Protein content of rat breast tumor cell spheroids co-cultured with adipose microvascular fragments (rows 1–322 of 4837)

These angiotumoroids were built by mixing primary rat breast tumor cells with a smaller number of microvascular fragments isolated from rat visceral fat. The two were grown together for five days in low-attachment culture, where they form a spheroid with vessel-like structures. The model is meant to mimic the vascularized microenvironment of a solid tumor.

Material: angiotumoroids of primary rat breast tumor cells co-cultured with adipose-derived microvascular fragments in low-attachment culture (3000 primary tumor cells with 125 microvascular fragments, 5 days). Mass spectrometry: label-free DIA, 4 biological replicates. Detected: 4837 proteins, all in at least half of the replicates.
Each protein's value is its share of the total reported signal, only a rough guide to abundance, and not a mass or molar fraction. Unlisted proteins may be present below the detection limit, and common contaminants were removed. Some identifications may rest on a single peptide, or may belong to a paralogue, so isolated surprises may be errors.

rank	symbol	accession	protein name	abundance (%)
1	ENSRNOG00000065518	A0A8I6ASH7	phosphopyruvate hydratase	1.8
2	Sod2	P07895	Superoxide dismutase [Mn], mitochondrial	1.6
3	Actb	P60711	Actin, cytoplasmic 1	1.5
4	Ptgs2	P35355	Prostaglandin G/H synthase 2	1.5
5	ENSRNOG00000068856	A0A8I5ZWK4	Glyceraldehyde 3-phosphate dehydrogenase catalytic domain-containing protein	1.2
6	Akr1b10	Q6AY99	Aldo-keto reductase family 1, member B8	1.2
7	AC094647.1	A0A8I6GHZ0	Similar to Aldo-keto reductase family 1, member B8	1.1
8	Akr1b1	P07943	Aldo-keto reductase family 1 member B1	0.98
9	Eno1	P04764	Alpha-enolase	0.92
10	Pkm	P11980	Pyruvate kinase PKM	0.78
11	ENSRNOG00000069456	A0A8I6GJ97	phosphopyruvate hydratase	0.75
12	Prdx5	Q9R063	Peroxiredoxin-5, mitochondrial	0.75
13	LOC100363494	A0A8I5ZTA8	Ubiquitin B-like	0.74
14	Ldha	P04642	L-lactate dehydrogenase A chain	0.73
15	Actbl2	D3ZRN3	Actin, beta-like 2	0.72
16	Ppia	P10111	Peptidyl-prolyl cis-trans isomerase A	0.71
17	Eef1a2	P62632	Elongation factor 1-alpha 2	0.71
18	Anxa2	Q07936	Annexin A2	0.65
19	Hspa5	P06761	Endoplasmic reticulum chaperone BiP	0.64
20	ENSRNOG00000064540	A0A8I5ZLH6	Histone H2B	0.6
21	AABR07030729.1	A0A0G2K7M1	Glyceraldehyde-3-phosphate dehydrogenase	0.6
22	LOC108352348	E9PTN6	Glyceraldehyde-3-phosphate dehydrogenase	0.6
23	S100a4	P05942	Protein S100-A4	0.6
24	Akr1e2	Q5U1Y4	1,5-anhydro-D-fructose reductase	0.56
25	Aldoa	P05065	Fructose-bisphosphate aldolase A	0.55
26	ENSRNOG00000065234	A0A8I6B4A1	Glyceraldehyde 3-phosphate dehydrogenase NAD(P) binding domain-containing protein	0.52
27	Calr	P18418	Calreticulin	0.51
28	Pgk1	P16617	Phosphoglycerate kinase 1	0.51
29	Hsp90b1	Q66HD0	Endoplasmin	0.51
30	Tmsb4x	P62329	Thymosin beta-4	0.49
31	P4hb	P04785	Protein disulfide-isomerase	0.48
32	S100a6	P05964	Protein S100-A6	0.48
33	Lgals1	P11762	Galectin-1	0.48
34	Aldoc	P09117	Fructose-bisphosphate aldolase C	0.47
35	Txn	P11232	Thioredoxin	0.46
36	Gapdh	P04797	Glyceraldehyde-3-phosphate dehydrogenase	0.41
37	Ywhae	P62260	14-3-3 protein epsilon	0.4
38	Psap	P10960	Prosaposin	0.4
39	Rps27a-ps2	A0A8I6G8I7	Ubiquitin-40S ribosomal protein S27a	0.38
40	ENSRNOG00000065048	D3ZEN2	Glyceraldehyde 3-phosphate dehydrogenase NAD(P) binding domain-containing protein	0.38
41	Rab10	P35281	Ras-related protein Rab-10	0.37
42	Serpinb2	P29524	Plasminogen activator inhibitor 2 type A	0.37
43	Ctsb	P00787	Cathepsin B	0.36
44	LOC679594	A0A8I6A1Y5	Similar to polyubiquitin	0.35
45	Tuba4a	Q5XIF6	Tubulin alpha-4A chain	0.35
46	LOC100910554	A0A8I6ARS7	Histone H2A	0.34
47	Got2	P00507	Aspartate aminotransferase, mitochondrial	0.34
48	LOC100362738	M0RD14	Pyruvate kinase	0.34
49	Eef1a1	P62630	Elongation factor 1-alpha 1	0.34
50	Sod1	P07632	Superoxide dismutase [Cu-Zn]	0.33
51	Lrp1	G3V928	Prolow-density lipoprotein receptor-related protein 1	0.33
52	Anxa5	P14668	Annexin A5	0.33
53	Vdac3	Q9R1Z0	Non-selective voltage-gated ion channel VDAC3	0.33
54	Pfn1	P62963	Profilin-1	0.32
55	Tpi1	P48500	Triosephosphate isomerase	0.32
56	Calm1/Calm2/Calm3	P0DP29	Calmodulin-1	0.32
57	Atp5f1b	P10719	ATP synthase F(1) complex catalytic subunit beta, mitochondrial	0.32
58	Pgam1	P25113	Phosphoglycerate mutase 1	0.32
59	Cfl1	P45592	Cofilin-1	0.31
60	ENSRNOG00000062500	A0A8I5Y2B8	Peroxiredoxin C-terminal domain-containing protein	0.31
61	Cat	P04762	Catalase	0.31
62	Pdia3	P11598	Protein disulfide-isomerase A3	0.31
63	Hspa8	P63018	Heat shock cognate 71 kDa protein	0.31
64	Ptges	Q9JHF3	Prostaglandin E synthase	0.31
65	Prdx1	Q63716	Peroxiredoxin-1	0.3
66	Nme2	P19804	Nucleoside diphosphate kinase B	0.29
67	Atp5f1a	P15999	ATP synthase F(1) complex subunit alpha, mitochondrial	0.29
68	Slc25a4	Q05962	ADP/ATP translocase 1	0.29
69	Tubb6	Q4QQV0	Tubulin beta chain	0.29
70	Hsp90ab1	P34058	Heat shock protein HSP 90-beta	0.28
71	Mif	P30904	Macrophage migration inhibitory factor	0.27
72	Tuba1c	Q6AYZ1	Tubulin alpha-1C chain	0.27
73	Gapdh-ps1	A0A8I6AAX6	Glyceraldehyde-3-phosphate dehydrogenase, pseudogene 1	0.26
74	Trap1	Q5XHZ0	Heat shock protein 75 kDa, mitochondrial	0.26
75	Hspa2	P14659	Heat shock-related 70 kDa protein 2	0.25
76	Tkt	P50137	Transketolase	0.24
77	Rps27a-ps28	F1LU69	Ubiquitin-40S ribosomal protein S27a	0.23
78	Eef2	P05197	Elongation factor 2	0.23
79	Mdh2	P04636	Malate dehydrogenase, mitochondrial	0.23
80	Msn	O35763	Moesin	0.22
81	Ppib	P24368	Peptidyl-prolyl cis-trans isomerase B	0.22
82	Ywhaz	P63102	14-3-3 protein zeta/delta	0.22
83	Hspd1	P63039	60 kDa heat shock protein, mitochondrial	0.21
84	Ywhag	P61983	14-3-3 protein gamma	0.21
85	Acly	P16638	ATP-citrate synthase	0.21
86	Pcp4	P63055	Calmodulin regulator protein PCP4	0.21
87	Tmsb10	P63312	Thymosin beta-10	0.21
88	AC098459.1	A0A8I6ASS6	L-lactate dehydrogenase	0.21
89	Tubb5	P69897	Tubulin beta-5 chain	0.2
90	H4c2	P62804	Histone H4	0.2
91	Mt2	P04355	Metallothionein-2	0.2
92	Mgst1	P08011	Microsomal glutathione S-transferase 1	0.2
93	Lamp1	P14562	Lysosome-associated membrane glycoprotein 1	0.2
94	Krt8	Q10758	Keratin, type II cytoskeletal 8	0.19
95	Tubb3	Q4QRB4	Tubulin beta-3 chain	0.19
96	Pgd	P85968	6-phosphogluconate dehydrogenase, decarboxylating	0.19
97	Hspa1l	P55063	Heat shock 70 kDa protein 1-like	0.19
98	H3-3b	P84245	Histone H3.3	0.18
99	Arhgdia	Q5XI73	Rho GDP-dissociation inhibitor 1	0.18
100	Tmx3	M0R402	Thioredoxin-related transmembrane protein 3	0.18
101	Eif5a	Q3T1J1	Eukaryotic translation initiation factor 5A-1	0.18
102	Vdac1	Q9Z2L0	Non-selective voltage-gated ion channel VDAC1	0.18
103	Slc25a3	P16036	Solute carrier family 25 member 3	0.18
104	Prdx2	P35704	Peroxiredoxin-2	0.17
105	Gstp1	P04906	Glutathione S-transferase P	0.17
106	Ldhb	P42123	L-lactate dehydrogenase B chain	0.16
107	Rplp2	P02401	Large ribosomal subunit protein P2	0.16
108	Hspa9	P48721	Stress-70 protein, mitochondrial	0.16
109	Vat1	Q3MIE4	Synaptic vesicle membrane protein VAT-1 homolog	0.15
110	Upp1	F7F0D5	Uridine phosphorylase	0.15
111	Pdia6	Q63081	Protein disulfide-isomerase A6	0.15
112	Hspe1	P26772	10 kDa heat shock protein, mitochondrial	0.15
113	Ran	P62828	GTP-binding nuclear protein Ran	0.15
114	Eef1g	Q68FR6	Elongation factor 1-gamma	0.15
115	Actg1	P63259	Actin, cytoplasmic 2	0.15
116	Hsp90aa1	P82995	Heat shock protein HSP 90-alpha	0.15
117	Cd44	P26051	CD44 antigen	0.14
118	Enpep	P50123	Glutamyl aminopeptidase	0.14
119	Arf5	P84083	ADP-ribosylation factor 5	0.14
120	ENSRNOG00000063289	A0A8I6A2W7	ADP/ATP translocase	0.14
121	Lgals3	P08699	Galectin-3	0.14
122	Ptma	P06302	Prothymosin alpha	0.14
123	Gsta3	P04904	Glutathione S-transferase alpha-3	0.14
124	S100a11	Q6B345	Protein S100-A11	0.14
125	Fabp5	P55053	Fatty acid-binding protein 5	0.13
126	Tpt1	P63029	Translationally-controlled tumor protein	0.13
127	Rpl7	P05426	Large ribosomal subunit protein uL30	0.13
128	Slc25a5	Q09073	ADP/ATP translocase 2	0.13
129	Eif4a1	Q6P3V8	ATP-dependent RNA helicase	0.13
130	Cd36	Q07969	Platelet glycoprotein 4	0.13
131	Canx	P35565	Calnexin	0.13
132	Arf1	P84079	ADP-ribosylation factor 1	0.13
133	Prdx6	O35244	Peroxiredoxin-6	0.13
134	Arf4	P61751	ADP-ribosylation factor 4	0.13
135	Phb1	P67779	Prohibitin 1	0.13
136	Grn	P23785	Progranulin	0.13
137	Cbr1	P47727	Carbonyl reductase [NADPH] 1	0.12
138	Rpl10a	P62907	Large ribosomal subunit protein uL1	0.12
139	A1i3	P14046	Alpha-1-inhibitor 3	0.12
140	Tktl2	D3ZHE7	Transketolase-like 2	0.12
141	Eef1b2	A6IPG1	Elongation factor 1-beta	0.12
142	Ptgs1	Q63921	Prostaglandin G/H synthase 1	0.12
143	Dstn	Q7M0E3	Destrin	0.12
144	Rpsa	P38983	Small ribosomal subunit protein uS2	0.12
145	Rpl12	P23358	Large ribosomal subunit protein uL11	0.12
146	Rps25	P62853	Small ribosomal subunit protein eS25	0.11
147	Nqo1	P05982	NAD(P)H dehydrogenase [quinone] 1	0.11
148	Rab1b	P10536	Ras-related protein Rab-1B	0.11
149	Tubb4a	B4F7C2	Tubulin beta chain	0.11
150	LOC120099223	A0A8I6GKR4	High mobility group protein B1-like	0.11
151	Rps8	P62243	Small ribosomal subunit protein eS8	0.11
152	Cd9	P40241	CD9 antigen	0.11
153	Hk2	P27881	Hexokinase-2	0.11
154	Arpc2	P85970	Actin-related protein 2/3 complex subunit 2	0.11
155	Cstb	P01041	Cystatin-B	0.11
156	LOC679899	A0A8I6AG52	40S ribosomal protein S20	0.11
157	Cs	Q8VHF5	Citrate synthase, mitochondrial	0.11
158	Vcp	P46462	Transitional endoplasmic reticulum ATPase	0.11
159	Rps4x	P62703	Small ribosomal subunit protein eS4	0.11
160	Copg1	Q4AEF8	Coatomer subunit gamma-1	0.11
161	Rap1b	Q62636	Ras-related protein Rap-1b	0.11
162	Rpl35	P17078	Large ribosomal subunit protein uL29	0.11
163	Rack1	P63245	Small ribosomal subunit protein RACK1	0.1
164	Bsg	P26453	Basigin	0.1
165	Atp2a2	P11507	Sarcoplasmic/endoplasmic reticulum calcium ATPase 2	0.1
166	Pdia4	P38659	Protein disulfide-isomerase A4	0.1
167	Taldo1	Q9EQS0	Transaldolase	0.1
168	S100a10	P05943	Protein S100-A10	0.1
169	Ldhal6b	Q7TNA8	L-lactate dehydrogenase	0.1
170	Gpi	Q6P6V0	Glucose-6-phosphate isomerase	0.1
171	Tmed10	Q63584	Transmembrane emp24 domain-containing protein 10	0.1
172	Calu	O35783	Calumenin	0.1
173	ENSRNOG00000063807	A0A8I5ZSA5	40S ribosomal protein S2	0.099
174	Pebp1	P31044	Phosphatidylethanolamine-binding protein 1	0.099
175	Vdac2	P81155	Non-selective voltage-gated ion channel VDAC2	0.099
176	Eif4a3	Q3B8Q2	Eukaryotic initiation factor 4A-III	0.099
177	Rps3a	P49242	Small ribosomal subunit protein eS1	0.098
178	Rpl23a	P62752	Large ribosomal subunit protein uL23	0.097
179	Dbi	P11030	Acyl-CoA-binding protein	0.095
180	Ctsa	A0A8I6ARV9	Carboxypeptidase	0.095
181	Rps14	P13471	Small ribosomal subunit protein uS11	0.095
182	Gdi2	P50399	Rab GDP dissociation inhibitor beta	0.094
183	Cd63	P28648	CD63 antigen	0.094
184	Rpl13	P41123	Large ribosomal subunit protein eL13	0.094
185	Dpysl2	P47942	Dihydropyrimidinase-related protein 2	0.094
186	Rab14	P61107	Ras-related protein Rab-14	0.094
187	LOC103692210	A0A8I6G807	40S ribosomal protein S12	0.094
188	Tpm3	Q63610	Tropomyosin alpha-3 chain	0.093
189	Pgrmc2	Q5XIU9	Membrane-associated progesterone receptor component 2	0.093
190	Rtn3	Q6RJR6	Reticulon-3	0.092
191	Rplp0	P19945	Large ribosomal subunit protein uL10	0.092
192	Park7	O88767	Parkinson disease protein 7 homolog	0.092
193	Pgrmc1	P70580	Membrane-associated progesterone receptor component 1	0.092
194	Ahnak	A0A0G2JUA5	AHNAK nucleoprotein	0.092
195	Por	P00388	NADPH--cytochrome P450 reductase	0.091
196	Mgst2	A0A8I5ZLK2	Microsomal glutathione S-transferase 2	0.091
197	Rpl11	P62914	Large ribosomal subunit protein uL5	0.091
198	Atp5f1d	P35434	ATP synthase F(1) complex subunit delta, mitochondrial	0.091
199	Atp1a1	P06685	Sodium/potassium-transporting ATPase subunit alpha-1	0.09
200	Rps3	P62909	Small ribosomal subunit protein uS3	0.09
201	Ptms	P04550	Parathymosin	0.09
202	Rpl3	P21531	Large ribosomal subunit protein uL3	0.09
203	Eef1d	Q68FR9	Elongation factor 1-delta	0.09
204	Psma1	P18420	Proteasome subunit alpha type-1	0.089
205	G6pdx	P05370	Glucose-6-phosphate 1-dehydrogenase	0.089
206	Ssr4	Q07984	Translocon-associated protein subunit delta	0.089
207	Blvrb	B5DF65	Biliverdin reductase B	0.088
208	Rpl15	P61314	Large ribosomal subunit protein eL15	0.088
209	Serpinb3a	A0A8I6AJJ4	Serpin family B member 3A	0.088
210	Mdh1	O88989	Malate dehydrogenase, cytoplasmic	0.087
211	Aco2	Q9ER34	Aconitate hydratase, mitochondrial	0.087
212	Myof	A0A8I5ZNP5	Myoferlin	0.087
213	Sfxn3	Q9JHY2	Sideroflexin-3	0.087
214	Apod	P23593	Apolipoprotein D	0.087
215	Rpl26	P12749	Large ribosomal subunit protein uL24	0.086
216	Rhoa	P61589	Transforming protein RhoA	0.086
217	Cycs	P62898	Cytochrome c, somatic	0.086
218	Rpn1	P07153	Dolichyl-diphosphooligosaccharide--protein glycosyltransferase subunit 1	0.086
219	Anxa4	P55260	Annexin A4	0.085
220	Rab11b	O35509	Ras-related protein Rab-11B	0.084
221	Cdc42	Q8CFN2	Cell division control protein 42 homolog	0.084
222	Rplp1	P19944	Large ribosomal subunit protein P1	0.084
223	Rtn4	Q9JK11	Reticulon-4	0.084
224	Gsn	Q68FP1	Gelsolin	0.084
225	Rpl22	P47198	Large ribosomal subunit protein eL22	0.084
226	Atp5pd	P31399	ATP synthase peripheral stalk subunit d, mitochondrial	0.083
227	Rpl17	P24049	Large ribosomal subunit protein uL22	0.081
228	Ctsd	P24268	Cathepsin D	0.081
229	Reep5	B2RZ37	Receptor expression-enhancing protein 5	0.081
230	Rab7a	P09527	Ras-related protein Rab-7a	0.081
231	Rpl14	Q63507	Large ribosomal subunit protein eL14	0.081
232	Glud1	P10860	Glutamate dehydrogenase 1, mitochondrial	0.081
233	Hint1	P62959	Adenosine 5'-monophosphoramidase HINT1	0.08
234	Glo1	Q6P7Q4	Lactoylglutathione lyase	0.08
235	Hmga1	Q8K585	High mobility group protein HMG-I/HMG-Y	0.08
236	Rpl18	P12001	Large ribosomal subunit protein eL18	0.079
237	C3	P01026	Complement C3	0.079
238	Ptges3	P83868	Prostaglandin E synthase 3	0.079
239	Atp5f1c	P35435	ATP synthase F(1) complex subunit gamma, mitochondrial	0.079
240	Oat	P04182	Ornithine aminotransferase, mitochondrial	0.079
241	Rps5	P24050	Small ribosomal subunit protein uS7	0.079
242	Sars1	Q6P799	Serine--tRNA ligase, cytoplasmic	0.079
243	LOC120095009	D3ZDE9	Similar to ribosomal protein L31	0.078
244	Anxa6	P48037	Annexin A6	0.078
245	Gstm1	P04905	Glutathione S-transferase Mu 1	0.078
246	Rps2-ps13	A0A8J8XHT4	40S ribosomal protein S2	0.077
247	H1-4	P15865	Histone H1.4	0.077
248	Tagln2	Q5XFX0	Transgelin-2	0.077
249	Rps18	P62271	Small ribosomal subunit protein uS13	0.076
250	Lamp2	P17046	Lysosome-associated membrane glycoprotein 2	0.076
251	Ube2n	Q9EQX9	Ubiquitin-conjugating enzyme E2 N	0.075
252	Rsl1d1	Q7TQ86	Ribosomal L1 domain-containing protein 1	0.075
253	Atp5pb	P19511	ATP synthase peripheral stalk subunit b, mitochondrial	0.075
254	Gnb2	P54313	Guanine nucleotide-binding protein G(I)/G(S)/G(T) subunit beta-2	0.075
255	Rpl4	P50878	Large ribosomal subunit protein uL4	0.074
256	S100a5	P63083	Protein S100-A5	0.074
257	Dpp7	Q9EPB1	Dipeptidyl peptidase 2	0.074
258	Npc2	A0A8I6AWS0	NPC intracellular cholesterol transporter 2	0.074
259	Aldh2	P11884	Aldehyde dehydrogenase, mitochondrial	0.074
260	Cap1	Q08163	Adenylyl cyclase-associated protein 1	0.074
261	Tubb4b	Q6P9T8	Tubulin beta-4B chain	0.073
262	Phb2	Q5XIH7	Prohibitin-2	0.073
263	Sfxn1	Q63965	Sideroflexin-1	0.073
264	Ahcy	P10760	Adenosylhomocysteinase	0.073
265	Set	Q63945	Protein SET	0.072
266	Hm13	A0A8I6A6G8	Histocompatibility minor 13	0.072
267	Tpp1	Q9EQV6	Tripeptidyl-peptidase 1	0.072
268	Atp5po	Q06647	ATP synthase peripheral stalk subunit OSCP, mitochondrial	0.072
269	Rpl27	P61354	Large ribosomal subunit protein eL27	0.072
270	Serpinh1	P29457	Serpin H1	0.071
271	Rpl6	P21533	Large ribosomal subunit protein eL6	0.071
272	AABR07007121.1	D3ZPL5	60S ribosomal protein L7a	0.071
273	Arf2	P84082	ADP-ribosylation factor 2	0.071
274	Cct6a	F7ELS2	Chaperonin containing TCP1 subunit 6A	0.07
275	Itgb1	P49134	Integrin beta-1	0.07
276	Akr1a1	P51635	Aldo-keto reductase family 1 member A1	0.07
277	Akr1c9	P23457	3-alpha-hydroxysteroid dehydrogenase	0.07
278	Psmb1	P18421	Proteasome subunit beta type-1	0.069
279	Prmt1	Q63009	Protein arginine N-methyltransferase 1	0.069
280	Psma6	P60901	Proteasome subunit alpha type-6	0.068
281	Anxa7	Q6IRJ7	Annexin	0.068
282	ENSRNOG00000066953	D3ZPN7	60S ribosomal protein L21	0.068
283	Anxa1	P07150	Annexin A1	0.068
284	Txnrd1	O89049	Thioredoxin reductase 1, cytoplasmic	0.068
285	Myl6	Q64119	Myosin light polypeptide 6	0.068
286	Npm1	P13084	Nucleophosmin	0.068
287	Rac2	A0A8I6A1P8	Rac family small GTPase 2	0.067
288	Pcyox1	Q99ML5	Prenylcysteine oxidase 1	0.067
289	Gm2a	A0A8I6A5G9	GM2 ganglioside activator	0.066
290	Ddost	Q641Y0	Dolichyl-diphosphooligosaccharide--protein glycosyltransferase 48 kDa subunit	0.066
291	Rps24	P62850	Small ribosomal subunit protein eS24	0.066
292	Hspa4	O88600	Heat shock 70 kDa protein 4	0.065
293	Nampt	Q80Z29	Nicotinamide phosphoribosyltransferase	0.065
294	Tmed9	Q5I0E7	Transmembrane emp24 domain-containing protein 9	0.065
295	Mpi	Q68FX1	Mannose-6-phosphate isomerase	0.065
296	Vim	P31000	Vimentin	0.065
297	Sumo3	Q5XIF4	Small ubiquitin-related modifier 3	0.064
298	Rpl8	P62919	Large ribosomal subunit protein uL2	0.064
299	Shmt2	Q5U3Z7	Serine hydroxymethyltransferase	0.064
300	Ywhaq	P68255	14-3-3 protein theta	0.064
301	Atp5mg	Q6PDU7	ATP synthase F(0) complex subunit g, mitochondrial	0.064
302	Capg	Q6AYC4	Macrophage-capping protein	0.064
303	Rpl32	P62912	Large ribosomal subunit protein eL32	0.063
304	Anp32b	Q9EST6	Acidic leucine-rich nuclear phosphoprotein 32 family member B	0.063
305	Rps10	P63326	Small ribosomal subunit protein eS10	0.063
306	Rpl39	P62893	Large ribosomal subunit protein eL39	0.063
307	Wdr1	Q5RKI0	WD repeat-containing protein 1	0.063
308	Rpl30	P62890	Large ribosomal subunit protein eL30	0.063
309	Mmp13	P23097	Collagenase 3	0.062
310	Bcap31	A0A0G2JXK2	B-cell receptor-associated protein	0.062
311	Rps15a	P62246	Small ribosomal subunit protein uS8	0.062
312	Hadhb	Q60587	Trifunctional enzyme subunit beta, mitochondrial	0.062
313	Rps16	P62250	Small ribosomal subunit protein uS9	0.062
314	LOC685718	A0A8I6AN27	Similar to tumor protein, translationally-controlled 1	0.061
315	RGD1563861	A0A8I5ZQF6	Similar to ribosomal protein L10	0.061
316	Dlst	Q01205	Dihydrolipoyllysine-residue succinyltransferase component of 2-oxoglutarate dehydrogenase complex, mitochondrial	0.061
317	Rp2	D3ZTJ0	Protein XRP2	0.061
318	Scin	E9PU64	Scinderin	0.061
319	Acat1	P17764	Acetyl-CoA acetyltransferase, mitochondrial	0.061
320	Pabpc1	Q9EPH8	Polyadenylate-binding protein 1	0.061
321	Rps20	P60868	Small ribosomal subunit protein uS10	0.06
322	Rpl27a	P18445	Large ribosomal subunit protein uL15	0.06

Prostaglandin G/H synthase 2 (COX-2) is among the most abundant proteins. This points to strong prostaglandin synthesis, an inflammatory and pro-angiogenic signal in tumors. Aldo-keto reductases of the 1B family, glycolytic enzymes and lactate dehydrogenase A are also prominent, consistent with a glycolytic tumor-cell metabolism.